**MRPL11 – mitochondrial ribosomal protein L11, Equus caballus**

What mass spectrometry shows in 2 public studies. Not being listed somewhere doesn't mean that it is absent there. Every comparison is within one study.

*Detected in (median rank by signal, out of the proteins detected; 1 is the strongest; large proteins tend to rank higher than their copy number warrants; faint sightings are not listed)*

right ventricle [no. 1900 of 4600 (1 study)]
left ventricle [no. 1700 of 3600 (2 studies, 1600 to 1800)]
left atrium [no. 2000 of 3800 (2 studies, 1900 to 2200)]
right atrium [no. 2100 of 3900 (2 studies, 2000 to 2100)]